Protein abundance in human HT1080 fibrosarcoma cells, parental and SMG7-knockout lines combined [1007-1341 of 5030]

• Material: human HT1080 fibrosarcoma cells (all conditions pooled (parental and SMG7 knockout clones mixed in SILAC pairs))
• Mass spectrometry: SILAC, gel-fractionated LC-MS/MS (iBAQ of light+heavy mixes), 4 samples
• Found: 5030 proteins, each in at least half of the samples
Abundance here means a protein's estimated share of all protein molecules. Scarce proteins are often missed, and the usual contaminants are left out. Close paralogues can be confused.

1007. ADK – Adenosine kinase [P55263] — 120 ppm
1008. FAM162A – Protein FAM162A [Q96A26] — 110 ppm
1009. DNAJA2 – DnaJ homolog subfamily A member 2 [O60884] — 110 ppm
1010. SCAMP3 – Secretory carrier-associated membrane protein 3 [O14828] — 110 ppm
1011. PPP2R2A – Serine/threonine-protein phosphatase 2A 55 kDa regulatory subunit B alpha isoform [P63151] — 110 ppm
1012. PPIH – Peptidyl-prolyl cis-trans isomerase H [O43447] — 110 ppm
1013. PSAP – Prosaposin [P07602] — 110 ppm
1014. PABPC4 – Polyadenylate-binding protein 4 [Q13310] — 110 ppm
1015. DDX39A – ATP-dependent RNA helicase DDX39A [O00148] — 110 ppm
1016. NACA – Nascent polypeptide-associated complex subunit alpha, muscle-specific form [E9PAV3] — 110 ppm
1017. AIMP2 – Aminoacyl tRNA synthase complex-interacting multifunctional protein 2 [Q13155] — 110 ppm
1018. NSUN2 – RNA cytosine C(5)-methyltransferase NSUN2 [Q08J23] — 110 ppm
1019. DBNL – Drebrin-like protein [Q9UJU6] — 110 ppm
1020. CISD1 – CDGSH iron-sulfur domain-containing protein 1 [Q9NZ45] — 110 ppm
1021. HDAC1 – Histone deacetylase 1 [Q13547] — 110 ppm
1022. C11orf98 – Uncharacterized protein C11orf98 [E9PRG8] — 110 ppm
1023. IL1B – Interleukin-1 beta [P01584] — 110 ppm
1024. H2BC12/H2BC12L – Histone H2B type 1-K [O60814] — 110 ppm, seen in 3 of 4
1025. NIP7 – 60S ribosome subunit biogenesis protein NIP7 homolog [Q9Y221] — 110 ppm
1026. RPA1 – Replication protein A 70 kDa DNA-binding subunit [P27694] — 110 ppm
1027. PHGDH – D-3-phosphoglycerate dehydrogenase [O43175] — 110 ppm
1028. GNPNAT1 – Glucosamine 6-phosphate N-acetyltransferase [Q96EK6] — 110 ppm
1029. GUK1 – Guanylate kinase [Q16774] — 110 ppm
1030. COX20 – Cytochrome c oxidase assembly protein COX20, mitochondrial [Q5RI15] — 110 ppm
1031. RCC2 – Protein RCC2 [Q9P258] — 110 ppm
1032. GFPT2 – Glutamine--fructose-6-phosphate aminotransferase [isomerizing] 2 [O94808] — 110 ppm
1033. RAB5A – Ras-related protein Rab-5A [P20339] — 110 ppm
1034. SUCLG2 – Succinate--CoA ligase [GDP-forming] subunit beta, mitochondrial [Q96I99] — 110 ppm
1035. DNAJC7 – DnaJ homolog subfamily C member 7 [Q99615] — 110 ppm
1036. NDUFA13 – NADH dehydrogenase [ubiquinone] 1 alpha subcomplex subunit 13 [Q9P0J0] — 110 ppm
1037. FAM3C – Protein FAM3C [Q92520] — 110 ppm
1038. PDCD10 – Programmed cell death protein 10 [Q9BUL8] — 110 ppm
1039. DCTN3 – Dynactin subunit 3 [O75935] — 110 ppm
1040. NPTN – Neuroplastin [Q9Y639] — 110 ppm
1041. RAB27B – Ras-related protein Rab-27B [O00194] — 110 ppm
1042. TMEM43 – Transmembrane protein 43 [Q9BTV4] — 110 ppm
1043. SERPINB5 – Serpin B5 [P36952] — 110 ppm
1044. UGDH – UDP-glucose 6-dehydrogenase [O60701] — 110 ppm
1045. UCHL3 – Ubiquitin carboxyl-terminal hydrolase isozyme L3 [P15374] — 110 ppm
1046. TRAP1 – Heat shock protein 75 kDa, mitochondrial [Q12931] — 110 ppm
1047. SRPRA – Signal recognition particle receptor subunit alpha [P08240] — 110 ppm
1048. PGAM5 – Serine/threonine-protein phosphatase PGAM5, mitochondrial [Q96HS1] — 110 ppm
1049. EEF1E1 – Eukaryotic translation elongation factor 1 epsilon-1 [O43324] — 110 ppm
1050. ATP2B1 – Plasma membrane calcium-transporting ATPase 1 [P20020] — 110 ppm
1051. TOMM22 – Mitochondrial import receptor subunit TOM22 homolog [Q9NS69] — 110 ppm
1052. LSM6 – U6 snRNA-associated Sm-like protein LSm6 [P62312] — 110 ppm
1053. VAPB – Vesicle-associated membrane protein-associated protein B/C [O95292] — 110 ppm
1054. CHCHD2/CHCHD2P9 – Coiled-coil-helix-coiled-coil-helix domain-containing protein 2 [Q9Y6H1] — 110 ppm
1055. BID – BH3-interacting domain death agonist [P55957] — 110 ppm
1056. SEPTIN9 – Septin-9 [Q9UHD8] — 110 ppm
1057. PRAF2 – PRA1 family protein 2 [O60831] — 110 ppm
1058. DECR1 – 2,4-dienoyl-CoA reductase [(3E)-enoyl-CoA-producing], mitochondrial [Q16698] — 110 ppm
1059. B2M – Beta-2-microglobulin [P61769] — 110 ppm
1060. TP53I3 – Quinone oxidoreductase PIG3 [Q53FA7] — 110 ppm
1061. AP2M1 – AP-2 complex subunit mu [Q96CW1] — 110 ppm
1062. MAT2B – Methionine adenosyltransferase 2 subunit beta [Q9NZL9] — 110 ppm
1063. MRPL13 – Large ribosomal subunit protein uL13m [Q9BYD1] — 110 ppm
1064. RHEB – GTP-binding protein Rheb [Q15382] — 110 ppm
1065. ME1 – NADP-dependent malic enzyme [P48163] — 110 ppm
1066. LSM2 – U6 snRNA-associated Sm-like protein LSm2 [Q9Y333] — 110 ppm
1067. SH3BGRL – Adapter SH3BGRL [O75368] — 110 ppm
1068. RAP2B – Ras-related protein Rap-2b [P61225] — 110 ppm
1069. SNRNP40 – U5 small nuclear ribonucleoprotein 40 kDa protein [Q96DI7] — 110 ppm
1070. GTF2F2 – General transcription factor IIF subunit 2 [P13984] — 110 ppm
1071. CHMP4B – Charged multivesicular body protein 4b [Q9H444] — 110 ppm
1072. ECH1 – Delta(3,5)-Delta(2,4)-dienoyl-CoA isomerase, mitochondrial [Q13011] — 110 ppm
1073. UBE2H – Ubiquitin-conjugating enzyme E2 H [P62256] — 110 ppm
1074. TRIP6 – Thyroid receptor-interacting protein 6 [Q15654] — 100 ppm
1075. FDXR – NADPH:adrenodoxin oxidoreductase, mitochondrial [P22570] — 100 ppm
1076. SRSF9 – Serine/arginine-rich splicing factor 9 [Q13242] — 100 ppm
1077. MRPS7 – Small ribosomal subunit protein uS7m [Q9Y2R9] — 100 ppm
1078. SF3B6 – Splicing factor 3B subunit 6 [Q9Y3B4] — 100 ppm
1079. PRPF4 – U4/U6 small nuclear ribonucleoprotein Prp4 [O43172] — 100 ppm
1080. RAB8A – Ras-related protein Rab-8A [P61006] — 100 ppm
1081. BLVRA – Biliverdin reductase A [P53004] — 100 ppm
1082. DYNC1LI1 – Cytoplasmic dynein 1 light intermediate chain 1 [Q9Y6G9] — 100 ppm
1083. CAT – Catalase [P04040] — 100 ppm
1084. AKR7A2 – Aflatoxin B1 aldehyde reductase member 2 [O43488] — 100 ppm
1085. SF3B1 – Splicing factor 3B subunit 1 [O75533] — 100 ppm
1086. STUB1 – E3 ubiquitin-protein ligase CHIP [Q9UNE7] — 100 ppm
1087. PRMT5 – Protein arginine N-methyltransferase 5 [O14744] — 100 ppm
1088. ACAA2 – 3-ketoacyl-CoA thiolase, mitochondrial [P42765] — 100 ppm
1089. EPHX1 – Epoxide hydrolase 1 [P07099] — 100 ppm
1090. DPM3 – Dolichol-phosphate mannosyltransferase subunit 3 [Q9P2X0] — 100 ppm
1091. TRIR – Telomerase RNA component interacting RNase [Q9BQ61] — 100 ppm
1092. MME – Neprilysin [P08473] — 100 ppm
1093. ARL1 – ADP-ribosylation factor-like protein 1 [P40616] — 100 ppm
1094. TFAM – Transcription factor A, mitochondrial [Q00059] — 100 ppm
1095. ADRM1 – Proteasomal ubiquitin receptor ADRM1 [Q16186] — 100 ppm
1096. DDB1 – DNA damage-binding protein 1 [Q16531] — 100 ppm
1097. SEC11A – Signal peptidase complex catalytic subunit SEC11A [P67812] — 100 ppm
1098. STK24 – Serine/threonine-protein kinase 24 [Q9Y6E0] — 100 ppm
1099. SERPINB6 – Serpin B6 [P35237] — 100 ppm
1100. DBN1 – Drebrin [Q16643] — 100 ppm
1101. TIGAR – Fructose-2,6-bisphosphatase TIGAR [Q9NQ88] — 100 ppm
1102. SRP72 – Signal recognition particle subunit SRP72 [O76094] — 100 ppm
1103. CNPY2 – Protein canopy homolog 2 [Q9Y2B0] — 100 ppm
1104. RTRAF – RNA transcription, translation and transport factor protein [Q9Y224] — 100 ppm
1105. PRKAR2A – cAMP-dependent protein kinase type II-alpha regulatory subunit [P13861] — 100 ppm
1106. TCEA1 – Transcription elongation factor A protein 1 [P23193] — 100 ppm
1107. EFTUD2 – 116 kDa U5 small nuclear ribonucleoprotein component [Q15029] — 100 ppm
1108. HAT1 – Histone acetyltransferase type B catalytic subunit [O14929] — 100 ppm
1109. COX6B1 – Cytochrome c oxidase subunit 6B1 [P14854] — 100 ppm
1110. PARP1 – Poly [ADP-ribose] polymerase 1 [P09874] — 100 ppm
1111. CSTF1 – Cleavage stimulation factor subunit 1 [Q05048] — 100 ppm
1112. RAB35 – Ras-related protein Rab-35 [Q15286] — 100 ppm
1113. RSU1 – Ras suppressor protein 1 [Q15404] — 100 ppm
1114. NDUFC2/NDUFC2-KCTD14 – NADH dehydrogenase [ubiquinone] 1 subunit C2 [O95298] — 100 ppm
1115. GMFB – Glia maturation factor beta [P60983] — 99 ppm
1116. PBDC1 – Protein PBDC1 [Q9BVG4] — 99 ppm
1117. DNAJC9 – DnaJ homolog subfamily C member 9 [Q8WXX5] — 99 ppm
1118. SPR – Sepiapterin reductase [P35270] — 99 ppm
1119. EWSR1 – RNA-binding protein EWS [Q01844] — 99 ppm
1120. METAP1 – Methionine aminopeptidase 1 [P53582] — 99 ppm
1121. SLC25A24 – Mitochondrial adenyl nucleotide antiporter SLC25A24 [Q6NUK1] — 99 ppm
1122. DHCR7 – 7-dehydrocholesterol reductase [Q9UBM7] — 98 ppm
1123. TIMM50 – Mitochondrial import inner membrane translocase subunit TIM50 [Q3ZCQ8] — 98 ppm
1124. DYNLT1 – Dynein light chain Tctex-type 1 [P63172] — 98 ppm
1125. LETM1 – Mitochondrial proton/calcium exchanger protein [O95202] — 98 ppm
1126. LRPAP1 – Alpha-2-macroglobulin receptor-associated protein [P30533] — 97 ppm
1127. LIN7C – Protein lin-7 homolog C [Q9NUP9] — 97 ppm
1128. UFC1 – Ubiquitin-fold modifier-conjugating enzyme 1 [Q9Y3C8] — 97 ppm
1129. SF3A2 – Splicing factor 3A subunit 2 [Q15428] — 97 ppm
1130. TIAL1 – Nucleolysin TIAR [Q01085] — 97 ppm
1131. UBXN1 – UBX domain-containing protein 1 [Q04323] — 97 ppm
1132. ATP5MJ – ATP synthase F(0) complex subunit j, mitochondrial [P56378] — 97 ppm
1133. STAT1 – Signal transducer and activator of transcription 1-alpha/beta [P42224] — 97 ppm
1134. GRSF1 – G-rich sequence factor 1 [Q12849] — 97 ppm
1135. TTLL12 – Tubulin--tyrosine ligase-like protein 12 [Q14166] — 97 ppm
1136. CD63 – CD63 antigen [P08962] — 96 ppm
1137. SLC25A10 – Mitochondrial dicarboxylate carrier [Q9UBX3] — 96 ppm
1138. SLC25A13 – Electrogenic aspartate/glutamate antiporter SLC25A13, mitochondrial [Q9UJS0] — 96 ppm
1139. SUPT16H – FACT complex subunit SPT16 [Q9Y5B9] — 96 ppm
1140. NDUFS5 – NADH dehydrogenase [ubiquinone] iron-sulfur protein 5 [O43920] — 96 ppm
1141. SNX12 – Sorting nexin-12 [Q9UMY4] — 96 ppm
1142. PFDN5 – Prefoldin subunit 5 [Q99471] — 96 ppm
1143. AP1M1 – AP-1 complex subunit mu-1 [Q9BXS5] — 96 ppm
1144. H1-0 – Histone H1.0 [P07305] — 96 ppm
1145. SMS – Spermine synthase [P52788] — 96 ppm
1146. GLRX – Glutaredoxin-1 [P35754] — 96 ppm
1147. OCIAD2 – OCIA domain-containing protein 2 [Q56VL3] — 96 ppm
1148. ESYT1 – Extended synaptotagmin-1 [Q9BSJ8] — 95 ppm
1149. ACOT13 – Acyl-coenzyme A thioesterase 13 [Q9NPJ3] — 95 ppm
1150. SCO1 – Protein SCO1 homolog, mitochondrial [O75880] — 95 ppm
1151. NDUFV1 – NADH dehydrogenase [ubiquinone] flavoprotein 1, mitochondrial [P49821] — 95 ppm
1152. MAGOH – Protein mago nashi homolog [P61326] — 95 ppm
1153. SRP68 – Signal recognition particle subunit SRP68 [Q9UHB9] — 95 ppm
1154. SF1 – Splicing factor 1 [Q15637] — 95 ppm
1155. FUBP3 – Far upstream element-binding protein 3 [Q96I24] — 95 ppm
1156. ELOVL1 – Very long chain fatty acid elongase 1 [Q9BW60] — 95 ppm
1157. MIX23 – Protein MIX23 [Q4VC31] — 95 ppm
1158. MCM5 – DNA replication licensing factor MCM5 [P33992] — 94 ppm
1159. EMG1 – Ribosomal RNA small subunit methyltransferase NEP1 [Q92979] — 94 ppm
1160. COX7A2 – Cytochrome c oxidase subunit 7A2, mitochondrial [P14406] — 94 ppm
1161. DYNLT3 – Dynein light chain Tctex-type 3 [P51808] — 94 ppm
1162. MRPS23 – Small ribosomal subunit protein mS23 [Q9Y3D9] — 94 ppm
1163. TRAPPC3 – Trafficking protein particle complex subunit 3 [O43617] — 93 ppm
1164. PPP1R14B – Protein phosphatase 1 regulatory subunit 14B [Q96C90] — 93 ppm
1165. LYPLA2 – Acyl-protein thioesterase 2 [O95372] — 93 ppm
1166. PFDN2 – Prefoldin subunit 2 [Q9UHV9] — 93 ppm
1167. GSS – Glutathione synthetase [P48637] — 93 ppm
1168. WDR77 – Methylosome protein WDR77 [Q9BQA1] — 93 ppm
1169. NDUFS6 – NADH dehydrogenase [ubiquinone] iron-sulfur protein 6, mitochondrial [O75380] — 92 ppm
1170. PPP1R7 – Protein phosphatase 1 regulatory subunit 7 [Q15435] — 92 ppm
1171. PDHA1 – Pyruvate dehydrogenase E1 component subunit alpha, somatic form, mitochondrial [P08559] — 92 ppm
1172. FAF2 – FAS-associated factor 2 [Q96CS3] — 92 ppm
1173. AIP – AH receptor-interacting protein [O00170] — 92 ppm
1174. STX7 – Syntaxin-7 [O15400] — 92 ppm
1175. HEXA – Beta-hexosaminidase subunit alpha [P06865] — 92 ppm
1176. BLVRB – Flavin reductase (NADPH) [P30043] — 91 ppm
1177. PFDN1 – Prefoldin subunit 1 [O60925] — 91 ppm
1178. RAB21 – Ras-related protein Rab-21 [Q9UL25] — 91 ppm
1179. GDI1 – Rab GDP dissociation inhibitor alpha [P31150] — 91 ppm
1180. SEC61G – Protein transport protein Sec61 subunit gamma [P60059] — 91 ppm
1181. CAPG – Macrophage-capping protein [P40121] — 91 ppm
1182. CIRBP – Cold-inducible RNA-binding protein [Q14011] — 90 ppm
1183. NCLN – BOS complex subunit NCLN [Q969V3] — 90 ppm
1184. BUD31 – Protein BUD31 homolog [P41223] — 90 ppm
1185. BRIX1 – Ribosome biogenesis protein BRX1 homolog [Q8TDN6] — 90 ppm
1186. RBM39 – RNA-binding protein 39 [Q14498] — 90 ppm
1187. RRAS – Ras-related protein R-Ras [P10301] — 89 ppm
1188. VPS4B – Vacuolar protein sorting-associated protein 4B [O75351] — 89 ppm
1189. GFUS – GDP-L-fucose synthase [Q13630] — 89 ppm
1190. H1-2 – Histone H1.2 [P16403] — 89 ppm
1191. APEH – Acylamino-acid-releasing enzyme [P13798] — 89 ppm
1192. IKBIP – Inhibitor of nuclear factor kappa-B kinase-interacting protein [Q70UQ0] — 89 ppm
1193. CDK4 – Cyclin-dependent kinase 4 [P11802] — 89 ppm
1194. GATD3 – Glutamine amidotransferase-like class 1 domain-containing protein 3, mitochondrial [P0DPI2] — 89 ppm
1195. MMP14 – Matrix metalloproteinase-14 [P50281] — 89 ppm
1196. RAE1 – mRNA export factor RAE1 [P78406] — 89 ppm
1197. SORD – Sorbitol dehydrogenase [Q00796] — 89 ppm
1198. WDR5 – WD repeat-containing protein 5 [P61964] — 88 ppm
1199. IGF2BP3 – Insulin-like growth factor 2 mRNA-binding protein 3 [O00425] — 88 ppm
1200. TSN – Translin [Q15631] — 88 ppm
1201. CBFB – Core-binding factor subunit beta [Q13951] — 88 ppm
1202. HDLBP – Vigilin [Q00341] — 88 ppm
1203. SDCBP – Syntenin-1 [O00560] — 87 ppm
1204. RNPEP – Aminopeptidase B [Q9H4A4] — 87 ppm
1205. CERS2 – Ceramide synthase 2 [Q96G23] — 87 ppm
1206. IGF2BP1 – Insulin-like growth factor 2 mRNA-binding protein 1 [Q9NZI8] — 87 ppm
1207. ABHD10 – Palmitoyl-protein thioesterase ABHD10, mitochondrial [Q9NUJ1] — 87 ppm
1208. H2BC19P/H2BC20P – Putative histone H2B type 2-D [Q6DRA6] — 86 ppm
1209. TOR1AIP2 – Torsin-1A-interacting protein 2 [Q8NFQ8] — 86 ppm
1210. CCDC124 – Coiled-coil domain-containing protein 124 [Q96CT7] — 86 ppm
1211. WBP2 – WW domain-binding protein 2 [Q969T9] — 86 ppm
1212. LPP – Lipoma-preferred partner [Q93052] — 86 ppm
1213. GNAI3 – Guanine nucleotide-binding protein G(i) subunit alpha-3 [P08754] — 86 ppm
1214. SKIC8 – Superkiller complex protein 8 [Q9GZS3] — 86 ppm
1215. PTRH2 – Peptidyl-tRNA hydrolase 2, mitochondrial [Q9Y3E5] — 86 ppm
1216. GSTK1 – Glutathione S-transferase kappa 1 [Q9Y2Q3] — 86 ppm
1217. IER3IP1 – Immediate early response 3-interacting protein 1 [Q9Y5U9] — 85 ppm
1218. NSDHL – Sterol-4-alpha-carboxylate 3-dehydrogenase, decarboxylating [Q15738] — 85 ppm
1219. CMC1 – COX assembly mitochondrial protein homolog [Q7Z7K0] — 85 ppm
1220. ECI2 – Enoyl-CoA delta isomerase 2 [O75521] — 85 ppm
1221. HYPK – Huntingtin-interacting protein K [Q9NX55] — 85 ppm
1222. PAPSS1 – Bifunctional 3'-phosphoadenosine 5'-phosphosulfate synthase 1 [O43252] — 85 ppm
1223. SF3B2 – Splicing factor 3B subunit 2 [Q13435] — 85 ppm
1224. CISD2 – CDGSH iron-sulfur domain-containing protein 2 [Q8N5K1] — 84 ppm
1225. ETHE1 – Persulfide dioxygenase ETHE1, mitochondrial [O95571] — 84 ppm
1226. TTC9C – Tetratricopeptide repeat protein 9C [Q8N5M4] — 84 ppm
1227. ERLIN1 – Erlin-1 [O75477] — 84 ppm
1228. PXN – Paxillin [P49023] — 84 ppm
1229. NMT1 – Glycylpeptide N-tetradecanoyltransferase 1 [P30419] — 84 ppm
1230. HLA-B – HLA class I histocompatibility antigen, B alpha chain [P01889] — 84 ppm
1231. SPTLC1 – Serine palmitoyltransferase 1 [O15269] — 84 ppm
1232. RDX – Radixin [P35241] — 84 ppm
1233. CHMP5 – Charged multivesicular body protein 5 [Q9NZZ3] — 84 ppm
1234. TAX1BP3 – Tax1-binding protein 3 [O14907] — 83 ppm
1235. RBM4/RBM4B – RNA-binding protein 4 [Q9BWF3] — 83 ppm
1236. CCAR2 – Cell cycle and apoptosis regulator protein 2 [Q8N163] — 83 ppm
1237. TRPV2 – Transient receptor potential cation channel subfamily V member 2 [Q9Y5S1] — 83 ppm
1238. SLC1A5 – Neutral amino acid transporter B(0) [Q15758] — 83 ppm
1239. CARS1 – Cysteine--tRNA ligase, cytoplasmic [P49589] — 83 ppm
1240. SLC25A22 – Mitochondrial glutamate carrier 1 [Q9H936] — 82 ppm
1241. SNRNP200 – U5 small nuclear ribonucleoprotein 200 kDa helicase [O75643] — 82 ppm
1242. GLRX5 – Glutaredoxin-related protein 5, mitochondrial [Q86SX6] — 82 ppm
1243. FAHD2A/FAHD2B – Oxaloacetate tautomerase FAHD2A, mitochondrial [Q96GK7] — 82 ppm
1244. KGD4 – Alpha-ketoglutarate dehydrogenase component 4 [P82909] — 82 ppm
1245. POFUT1 – GDP-fucose protein O-fucosyltransferase 1 [Q9H488] — 82 ppm
1246. MLEC – Malectin [Q14165] — 82 ppm
1247. BCL2L2 – Bcl-2-like protein 2 [Q92843] — 82 ppm
1248. GRB2 – Growth factor receptor-bound protein 2 [P62993] — 82 ppm
1249. NDUFS1 – NADH-ubiquinone oxidoreductase 75 kDa subunit, mitochondrial [P28331] — 81 ppm
1250. PFDN6 – Prefoldin subunit 6 [O15212] — 81 ppm
1251. EXOSC4 – Exosome complex component RRP41 [Q9NPD3] — 81 ppm
1252. RRS1 – Ribosome biogenesis regulatory protein homolog [Q15050] — 81 ppm
1253. NUDCD2 – NudC domain-containing protein 2 [Q8WVJ2] — 81 ppm
1254. NHP2 – H/ACA ribonucleoprotein complex subunit 2 [Q9NX24] — 81 ppm
1255. TMPO – Lamina-associated polypeptide 2, isoform alpha [P42166] — 81 ppm
1256. DDRGK1 – DDRGK domain-containing protein 1 [Q96HY6] — 81 ppm
1257. EIF5B – Eukaryotic translation initiation factor 5B [O60841] — 81 ppm
1258. ME2 – NAD-dependent malic enzyme, mitochondrial [P23368] — 81 ppm
1259. ZNF207 – BUB3-interacting and GLEBS motif-containing protein ZNF207 [O43670] — 80 ppm
1260. RFC4 – Replication factor C subunit 4 [P35249] — 80 ppm
1261. GSTZ1 – Maleylacetoacetate isomerase [O43708] — 80 ppm
1262. ATXN10 – Ataxin-10 [Q9UBB4] — 80 ppm
1263. PSMD10 – 26S proteasome non-ATPase regulatory subunit 10 [O75832] — 80 ppm
1264. NIBAN2 – Protein Niban 2 [Q96TA1] — 80 ppm
1265. LYPLA1 – Acyl-protein thioesterase 1 [O75608] — 80 ppm
1266. VPS26A – Vacuolar protein sorting-associated protein 26A [O75436] — 80 ppm
1267. NPM3 – Nucleoplasmin-3 [O75607] — 80 ppm
1268. SPARC – SPARC [P09486] — 80 ppm
1269. RPRD1B – Regulation of nuclear pre-mRNA domain-containing protein 1B [Q9NQG5] — 80 ppm
1270. H2BC13 – Histone H2B type 1-L [Q99880] — 80 ppm, seen in 3 of 4
1271. UGGT1 – UDP-glucose:glycoprotein glucosyltransferase 1 [Q9NYU2] — 80 ppm
1272. P4HA1 – Prolyl 4-hydroxylase subunit alpha-1 [P13674] — 80 ppm
1273. CTBP1 – C-terminal-binding protein 1 [Q13363] — 79 ppm
1274. LARS1 – Leucine--tRNA ligase, cytoplasmic [Q9P2J5] — 79 ppm
1275. CPPED1 – Serine/threonine-protein phosphatase CPPED1 [Q9BRF8] — 79 ppm
1276. EIF3J – Eukaryotic translation initiation factor 3 subunit J [O75822] — 79 ppm
1277. AP3S1 – AP-3 complex subunit sigma-1 [Q92572] — 79 ppm
1278. PRPF8 – Pre-mRNA-processing-splicing factor 8 [Q6P2Q9] — 79 ppm
1279. HEBP1 – Heme-binding protein 1 [Q9NRV9] — 79 ppm
1280. CIAPIN1 – Anamorsin [Q6FI81] — 79 ppm
1281. GNAS – Guanine nucleotide-binding protein G(s) subunit alpha isoforms short [P63092] — 79 ppm
1282. GFPT1 – Glutamine--fructose-6-phosphate aminotransferase [isomerizing] 1 [Q06210] — 79 ppm
1283. RAB5B – Ras-related protein Rab-5B [P61020] — 78 ppm
1284. NAA15 – N-alpha-acetyltransferase 15, NatA auxiliary subunit [Q9BXJ9] — 78 ppm
1285. PMPCB – Mitochondrial-processing peptidase subunit beta [O75439] — 78 ppm
1286. FIS1 – Mitochondrial fission 1 protein [Q9Y3D6] — 78 ppm
1287. GBE1 – 1,4-alpha-glucan-branching enzyme [Q04446] — 78 ppm
1288. NUP62 – Nuclear pore glycoprotein p62 [P37198] — 78 ppm
1289. GALK1 – Galactokinase [P51570] — 78 ppm
1290. TIMM8A – Mitochondrial import inner membrane translocase subunit Tim8 A [O60220] — 78 ppm
1291. PURB – Transcriptional regulator protein Pur-beta [Q96QR8] — 78 ppm
1292. MRPL15 – Large ribosomal subunit protein uL15m [Q9P015] — 78 ppm
1293. POLR2K – DNA-directed RNA polymerases I, II, and III subunit RPABC4 [P53803] — 77 ppm
1294. S100A2 – Protein S100-A2 [P29034] — 77 ppm
1295. SIGMAR1 – Sigma non-opioid intracellular receptor 1 [Q99720] — 77 ppm
1296. ADPRS – ADP-ribosylhydrolase ARH3 [Q9NX46] — 77 ppm
1297. ARL3 – ADP-ribosylation factor-like protein 3 [P36405] — 77 ppm
1298. TOMM70 – Mitochondrial import receptor subunit TOM70 [O94826] — 77 ppm
1299. ABRACL – Costars family protein ABRACL [Q9P1F3] — 76 ppm
1300. MRPS25 – Small ribosomal subunit protein mS25 [P82663] — 76 ppm
1301. CRYZ – Quinone oxidoreductase [Q08257] — 76 ppm
1302. UBA2 – SUMO-activating enzyme subunit 2 [Q9UBT2] — 76 ppm
1303. MRPL43 – Large ribosomal subunit protein mL43 [Q8N983] — 76 ppm
1304. IMPA1 – Inositol monophosphatase 1 [P29218] — 76 ppm
1305. KATNAL2 – Katanin p60 ATPase-containing subunit A-like 2 [Q8IYT4] — 76 ppm
1306. RO60 – RNA-binding protein RO60 [P10155] — 76 ppm
1307. MAP2K1 – Dual specificity mitogen-activated protein kinase kinase 1 [Q02750] — 76 ppm
1308. GALNT2 – Polypeptide N-acetylgalactosaminyltransferase 2 [Q10471] — 76 ppm
1309. PURA – Transcriptional activator protein Pur-alpha [Q00577] — 76 ppm
1310. DKC1 – H/ACA ribonucleoprotein complex subunit DKC1 [O60832] — 75 ppm
1311. ILK – Scaffold protein ILK [Q13418] — 75 ppm
1312. ACBD3 – Golgi resident protein GCP60 [Q9H3P7] — 75 ppm
1313. PNPO – Pyridoxine-5'-phosphate oxidase [Q9NVS9] — 75 ppm
1314. CRKL – Crk-like protein [P46109] — 75 ppm
1315. DYNC1LI2 – Cytoplasmic dynein 1 light intermediate chain 2 [O43237] — 75 ppm
1316. TIMM13 – Mitochondrial import inner membrane translocase subunit Tim13 [Q9Y5L4] — 75 ppm
1317. STT3A – Dolichyl-diphosphooligosaccharide--protein glycosyltransferase subunit STT3A [P46977] — 75 ppm
1318. CAVIN1 – Caveolae-associated protein 1 [Q6NZI2] — 75 ppm
1319. EXOSC6 – Exosome complex component MTR3 [Q5RKV6] — 75 ppm
1320. HLA-C – HLA class I histocompatibility antigen, C alpha chain [P10321] — 75 ppm
1321. DPP3 – Dipeptidyl peptidase 3 [Q9NY33] — 75 ppm
1322. PPM1F – Protein phosphatase 1F [P49593] — 75 ppm
1323. BROX – BRO1 domain-containing protein BROX [Q5VW32] — 75 ppm
1324. ZFPL1 – Zinc finger protein-like 1 [O95159] — 75 ppm
1325. RAP1GDS1 – Rap1 GTPase-GDP dissociation stimulator 1 [P52306] — 75 ppm
1326. ACAD9 – Complex I assembly factor ACAD9, mitochondrial [Q9H845] — 74 ppm
1327. COPS7A – COP9 signalosome complex subunit 7a [Q9UBW8] — 74 ppm
1328. SEC23B – Protein transport protein Sec23B [Q15437] — 74 ppm
1329. PES1 – Pescadillo homolog [O00541] — 74 ppm
1330. OSTC – Oligosaccharyltransferase complex subunit OSTC [Q9NRP0] — 74 ppm
1331. PPME1 – Protein phosphatase methylesterase 1 [Q9Y570] — 74 ppm
1332. NASP – Nuclear autoantigenic sperm protein [P49321] — 74 ppm
1333. TAPBP – Tapasin [O15533] — 74 ppm
1334. TRA2A – Transformer-2 protein homolog alpha [Q13595] — 74 ppm
1335. HACD3 – Very-long-chain (3R)-3-hydroxyacyl-CoA dehydratase 3 [Q9P035] — 74 ppm
1336. COASY – Bifunctional coenzyme A synthase [Q13057] — 74 ppm
1337. AP2A1 – AP-2 complex subunit alpha-1 [O95782] — 73 ppm
1338. BRK1 – Protein BRICK1 [Q8WUW1] — 73 ppm
1339. NNMT – Nicotinamide N-methyltransferase [P40261] — 73 ppm
1340. MCM4 – DNA replication licensing factor MCM4 [P33991] — 73 ppm
1341. MESD – LRP chaperone MESD [Q14696] — 73 ppm